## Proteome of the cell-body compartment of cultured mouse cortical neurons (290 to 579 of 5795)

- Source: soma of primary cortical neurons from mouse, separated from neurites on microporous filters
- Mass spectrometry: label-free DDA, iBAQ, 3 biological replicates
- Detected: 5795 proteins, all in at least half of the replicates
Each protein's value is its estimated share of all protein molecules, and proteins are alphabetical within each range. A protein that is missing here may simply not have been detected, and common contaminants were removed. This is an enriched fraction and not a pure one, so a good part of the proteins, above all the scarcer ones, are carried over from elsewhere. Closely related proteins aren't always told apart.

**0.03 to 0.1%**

| Symbol | Usual location |
| --- | --- |
| Aars1 | cytoplasm and nucleus |
| Abat | mitochondrion |
| Acat2 | cytoplasm and cytosol |
| Acly | cytoplasm and cytosol |
| Acsl4 | mitochondrion and peroxisome |
| Add2 | cytoplasm and cytoskeleton |
| Akr1b1 | cytoplasm |
| Alg2 | endoplasmic reticulum |
| Amph | cytoplasmic vesicle and secretory vesicle |
| Anp32a | nucleus and cytoplasm |
| Ap2a1 | cell membrane and membrane |
| Ap2a2 | cell membrane and membrane |
| Ap2b1 | cell membrane and membrane |
| Apoe | secreted and extracellular space |
| Arf5 | Golgi and cytoplasm |
| Arl6ip5 | endoplasmic reticulum and cell membrane |
| Arpc1a | cytoplasm and cytoskeleton |
| Arpc5 | cytoplasm and cytoskeleton |
| Atox1 |  |
| Atp1a1 | cell membrane and basolateral cell membrane |
| Atp2a2 | endoplasmic reticulum and sarcoplasmic reticulum membrane |
| Atp2b1 | cell membrane and basolateral cell membrane |
| Atp5po | mitochondrion |
| Atp6v0a1 | cytoplasmic vesicle and clathrin-coated vesicle membrane |
| Atp6v0c | cytoplasmic vesicle and clathrin-coated vesicle membrane |
| Atp6v1c1 | cytoplasmic vesicle and secretory vesicle |
| Atp6v1d | membrane and cytoplasmic vesicle |
| Atp6v1f | cytoplasmic vesicle and secretory vesicle |
| Brk1 | cytoplasm and cytoskeleton |
| Bsg | cell membrane and photoreceptor inner segment |
| Btf3l4 |  |
| Cacybp | nucleus and cytoplasm |
| Cadm3 | cell membrane and cell junction |
| Calb1 |  |
| Calm3/Calm2/Calm1 | cytoplasm and cytoskeleton |
| Cand1 | cytoplasm and nucleus |
| Cap1 | cell membrane |
| Capza2 |  |
| Casp3 | cytoplasm |
| Cbr1 | cytoplasm |
| Cct4 | cytoplasm and melanosome |
| Cct7 | cytoplasm |
| Cd81 | cell membrane and basolateral cell membrane |
| Cfl2 | nucleus and cytoplasm |
| Cltb | cytoplasmic vesicle membrane and membrane |
| Cmpk1 | nucleus and cytoplasm |
| Cntn1 | cell membrane |
| Coro1c | cell membrane and cell projection |
| Cox5b | mitochondrion |
| Cox6b1 | mitochondrion |
| Cox7a2 | mitochondrion |
| Cplx1 | cytoplasm and cytosol |
| Cplx2 | cytoplasm and cytosol |
| Crym | cytoplasm |
| Csnk2b | nucleus |
| Ctsb | lysosome and melanosome |
| Cyc1 | mitochondrion |
| Cyria | membrane |
| Dctn2 | cytoplasm and cytoskeleton |
| Ddah1 |  |
| Ddx5 | nucleus and nucleolus |
| Dlat | mitochondrion |
| Dnajc5 | cytoplasm and cytosol |
| Dpy30 | nucleus and Golgi |
| Dpysl4 | cytoplasm |
| Dync1li1 | cytoplasm and chromosome |
| Dynll2 | cytoplasm and cytoskeleton |
| Dynlt1 | Golgi and cytoplasm |
| Echs1 | mitochondrion |
| Eif3f | cytoplasm |
| Eif3m | cytoplasm |
| Eif4h | cytoplasm and perinuclear region |
| Elavl1 | cytoplasm and nucleus |
| Elob | nucleus |
| Eloc | nucleus |
| Ergic1 | endoplasmic reticulum and Golgi |
| Erlin2 | endoplasmic reticulum |
| Erp29 | endoplasmic reticulum and melanosome |
| Esd | cytoplasm and cytoplasmic vesicle |
| Fabp3 | cytoplasm |
| Fabp7 | cytoplasm |
| Fasn | cytoplasm and melanosome |
| Fau | nucleus and cytoplasm |
| Fh | mitochondrion and cytoplasm |
| Fkbp3 | nucleus |
| Fus | nucleus |
| Gatd3 | mitochondrion |
| Gdap1 | mitochondrion and cytoplasm |
| Gdap1l1 |  |
| Gls | mitochondrion and cytoplasm |
| Glud1 | mitochondrion and endoplasmic reticulum |
| Gmfb |  |
| Gnai1 | nucleus and cytoplasm |
| Gnaq | cell membrane and Golgi |
| Gng3 | cell membrane |
| Gng4 | cell membrane |
| Gng7 | cell membrane |
| Gpd1l | cytoplasm |
| Gpm6b | membrane and cell membrane |
| H1-0 | nucleus and chromosome |
| H2az2/H2az1 | nucleus and chromosome |
| Hacd3 | endoplasmic reticulum |
| Hdgfl3 | nucleus |
| Hnrnpab | nucleus and cytoplasm |
| Hnrnph1 | nucleus and nucleoplasm |
| Hnrnph2 | nucleus and nucleoplasm |
| Hnrnpm | nucleus |
| Hpcal4 |  |
| Hprt1 | cytoplasm |
| Hsd17b10 | mitochondrion |
| Hspa4 | cytoplasm |
| Hspa9 | mitochondrion and nucleus |
| Hsph1 | cytoplasm and nucleus |
| Idh3g | mitochondrion |
| Ilf2 | nucleus and nucleolus |
| Itpa | cytoplasm |
| Kpnb1 | cytoplasm and nucleus |
| Lasp1 | cytoplasm and cell cortex |
| Lrrc59 | microsome membrane and endoplasmic reticulum |
| Lsamp | cell membrane |
| Map1b | cytoplasm and cytoskeleton |
| Map1lc3b | cytoplasmic vesicle and autophagosome membrane |
| Mapk1 | cytoplasm and cytoskeleton |
| Mapre1 | cytoplasm and cytoskeleton |
| Mpc2 | mitochondrion |
| Mpst | cytoplasm and mitochondrion |
| Mrpl12 | mitochondrion |
| Mtnd1 | mitochondrion |
| Mtnd4 | mitochondrion |
| Myef2 | nucleus |
| Myh10 | cell projection and lamellipodium |
| Myl12b/Myl9 |  |
| Naca | cytoplasm and nucleus |
| Nap1l1 | nucleus and cytoplasm |
| Napb | membrane |
| Napg | membrane and Golgi |
| Nars1 | cytoplasm |
| Ncdn | cytoplasm and cytosol |
| Ncl | nucleus and nucleolus |
| Ndufa10 | mitochondrion |
| Ndufa12 | mitochondrion |
| Ndufa13 | mitochondrion and nucleus |
| Ndufa4 | mitochondrion |
| Ndufa5 | mitochondrion |
| Ndufa7 | mitochondrion |
| Ndufa8 | mitochondrion |
| Ndufa9 | mitochondrion |
| Ndufab1 | mitochondrion |
| Ndufb1 | mitochondrion |
| Ndufb10 | mitochondrion |
| Ndufb3 | mitochondrion |
| Ndufb4 | mitochondrion |
| Ndufb9 | mitochondrion |
| Ndufs1 | mitochondrion |
| Ndufs2 | mitochondrion |
| Ndufs3 | mitochondrion |
| Ndufs5 | mitochondrion |
| Ndufs7 | mitochondrion |
| Ndufv1 | mitochondrion |
| Ndufv2 | mitochondrion |
| Negr1 | cell membrane |
| Nipsnap1 | mitochondrion |
| Nme1 | cytoplasm and nucleus |
| Nme2 | cytoplasm and cell projection |
| Npepps | cytoplasm and cytosol |
| Nptn | cell membrane and postsynaptic density |
| Nsdhl | endoplasmic reticulum and lipid droplet |
| Nutf2 | cytoplasm and cytosol |
| Oat | mitochondrion |
| Otub1 | cytoplasm |
| P4hb | endoplasmic reticulum and melanosome |
| Pa2g4 | cytoplasm and nucleus |
| Pacsin1 | cytoplasm and cell projection |
| Pafah1b1 | cytoplasm and cytoskeleton |
| Pcbp1 | nucleus and cytoplasm |
| Pcmt1 | cytoplasm and cytosol |
| Pdha1 | mitochondrion |
| Pea15 | cytoplasm |
| Pfdn5 | nucleus |
| Pfkm | cytoplasm and cell projection |
| Pfkp | cytoplasm |
| Pfn2 | cytoplasm and cytoskeleton |
| Pgls | cytoplasm |
| Pitpna | cytoplasm and nucleus |
| Plcb1 | nucleus and cytoplasm |
| Ppa1 | cytoplasm |
| Ppp3r1 | cytoplasm and cytosol |
| Prdx2 | cytoplasm |
| Prdx6 | cytoplasm and lysosome |
| Psma1 | cytoplasm and nucleus |
| Psma2 | cytoplasm and nucleus |
| Psma5 | cytoplasm and nucleus |
| Psma6 | cytoplasm and nucleus |
| Psma7 | cytoplasm and nucleus |
| Psmb2 | cytoplasm and nucleus |
| Psmb4 | cytoplasm and nucleus |
| Psmb5 | cytoplasm and nucleus |
| Psmb6 | cytoplasm and nucleus |
| Psmb7 | cytoplasm and nucleus |
| Psmc2 | cytoplasm |
| Psmc5 | cytoplasm and nucleus |
| Psmd14 |  |
| Psmd2 |  |
| Psmd7 |  |
| Ptbp2 | nucleus |
| Pura | nucleus |
| Purb | nucleus |
| Qdpr |  |
| Rab10 | cytoplasmic vesicle membrane and Golgi |
| Rab14 | recycling endosome and early endosome membrane |
| Rab18 | endoplasmic reticulum and Golgi |
| Rab2a | endoplasmic reticulum and melanosome |
| Rab3c | cell membrane |
| Rac1/Rac2 | cell membrane and melanosome |
| Ranbp1 |  |
| Rbm3 | nucleus and cytoplasm |
| Rbx1 | cytoplasm and nucleus |
| Rhob | late endosome membrane and cell membrane |
| Rpl10a | cytoplasm |
| Rpl11 | nucleus and nucleolus |
| Rpl18a | cytoplasm |
| Rpl27a | cytoplasm |
| Rpl29 | cytoplasm |
| Rpl34 | cytoplasm and cytosol |
| Rpl35a | cytoplasm |
| Rpl38 | cytoplasm |
| Rpl8 | cytoplasm |
| Rplp0 | nucleus and cytoplasm |
| Rpn1 | endoplasmic reticulum |
| Rpn2 | endoplasmic reticulum |
| Rps13 | cytoplasm and nucleus |
| Rps15a | cytoplasm and nucleus |
| Rps16 | cytoplasm and nucleus |
| Rps21 | cytoplasm and cytosol |
| Rps26 | cytoplasm and cytosol |
| Rps27 | cytoplasm and nucleus |
| Rps27a | cytoplasm and nucleus |
| Rtn4 | endoplasmic reticulum and cell membrane |
| Scamp1 | Golgi and recycling endosome membrane |
| Scamp5 | cell membrane and Golgi |
| Sdhb | mitochondrion |
| Serbp1 | cytoplasm and nucleus |
| Sfpq | nucleus and cytoplasm |
| Sfxn1 | mitochondrion |
| Sgta | cytoplasm and nucleus |
| Sh3gl2 | cytoplasm and membrane |
| Slc25a1 | mitochondrion |
| Slc25a5 | mitochondrion and membrane |
| Slc2a3 | cell membrane and perikaryon |
| Slc3a2 | apical cell membrane and cell membrane |
| Snrpd1 | cytoplasm and cytosol |
| Snrpd2 | cytoplasm and cytosol |
| Snrpd3 | cytoplasm and cytosol |
| Snrpe | cytoplasm and cytosol |
| Snrpg | cytoplasm and cytosol |
| Snx3 | early endosome and cytoplasmic vesicle |
| Spcs1 | endoplasmic reticulum |
| Srsf1 | cytoplasm and nucleus |
| St13 | cytoplasm |
| Stip1 | cytoplasm and nucleus |
| Stx12 | endosome membrane and Golgi |
| Stx1a | cytoplasmic vesicle and secretory vesicle |
| Sucla2 | mitochondrion |
| Suclg1 | mitochondrion |
| Sv2a | presynapse and cytoplasmic vesicle |
| Syn2 | synapse |
| Syngr3 | cytoplasmic vesicle and secretory vesicle |
| Tagln3 |  |
| Tbca | cytoplasm and cytoskeleton |
| Tfrc | cell membrane and melanosome |
| Tmed10 | endoplasmic reticulum and Golgi |
| Tmem35a | peroxisome and cytoplasmic vesicle |
| Tubb4a | cytoplasm and cytoskeleton |
| Tubb6 | cytoplasm and cytoskeleton |
| Tufm | mitochondrion |
| Ube2i | nucleus and cytoplasm |
| Ube2l3 | nucleus and cytoplasm |
| Ufm1 | nucleus and cytoplasm |
| Uqcr10 | mitochondrion |
| Uqcrfs1 | mitochondrion |
| Usp5 | cytoplasm and stress granule |
| Vamp2 | cytoplasmic vesicle and secretory vesicle |
| Vapa | endoplasmic reticulum and cell membrane |
| Vat1 | cytoplasm and mitochondrion |
| Vim | cytoplasm and cytoskeleton |
| Vps29 | cytoplasm and membrane |
| Vps35 | cytoplasm and membrane |
| Wbp2 | cytoplasm and nucleus |
| Wdr1 | cytoplasm and cytoskeleton |
| Ybx1 | cytoplasm and nucleus |